== Proteins labelled by an alkyne illudin S probe in the insoluble fraction of human A549 cells ==

Illudins are fungal sesquiterpenes whose spirocyclopropane ring lets them alkylate DNA and other cellular nucleophiles. A549 lung adenocarcinoma cells were treated for one hour with the alkyne-tagged illudin S probe ILS-1 or with DMSO. Proteins from the detergent-insoluble fraction were tagged with biotin by click chemistry and enriched on avidin beads, so proteins higher with the probe are candidate covalent targets.

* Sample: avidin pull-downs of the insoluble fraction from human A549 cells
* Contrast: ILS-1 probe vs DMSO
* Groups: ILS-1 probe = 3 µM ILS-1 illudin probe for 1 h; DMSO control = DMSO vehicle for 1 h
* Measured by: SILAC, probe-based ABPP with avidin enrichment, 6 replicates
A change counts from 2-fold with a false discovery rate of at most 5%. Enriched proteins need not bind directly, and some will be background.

Of 177 proteins tested, 11 were enriched.

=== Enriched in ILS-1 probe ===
KRT18 (Keratin, type I cytoskeletal 18) [P05783]: 6.6x, 6/6 agree, q=0.0002; H2AC7/H2AC11/H2AC14/… (Histone H2A type 1-D) [P20671]: 4.2x, 6/6 agree, q=0.0002; HNRNPK (Heterogeneous nuclear ribonucleoprotein K) [P61978]: 3.8x, 6/6 agree, q=0.0002; H4C1 (Histone H4) [P62805]: 3.4x, 6/6 agree, q=0.0004; HNRNPA3 (Heterogeneous nuclear ribonucleoprotein A3) [P51991]: 2.8x, 5/5 agree, q=0.001; HNRNPH3 (Heterogeneous nuclear ribonucleoprotein H3) [P31942]: 2.6x, 6/6 agree, q=0.0004; U2AF2 (Splicing factor U2AF 65 kDa subunit) [P26368]: 2.5x, 5/5 agree, q=0.007; TARDBP (TAR DNA-binding protein 43) [Q13148]: 2.5x, 5/5 agree, q=0.003; LMNB2 (Lamin-B2) [Q03252]: 2.4x, 4/4 agree, q=0.006; SFPQ (Splicing factor, proline- and glutamine-rich) [P23246]: 2.4x, 6/6 agree, q=0.002; HSP90AB1/HSP90AA1 (Heat shock protein HSP 90-beta) [P08238]: 2.4x, 4/4 agree, q=0.02.

Many of the enriched proteins bind nucleic acids or belong to chromatin and the nuclear envelope: histones H2A and H4, several hnRNPs, the splicing factors U2AF2, SFPQ and TDP-43, and lamin B2. For a compound that alkylates DNA, some of these may be pulled down indirectly through modified nucleic acids rather than labelled directly.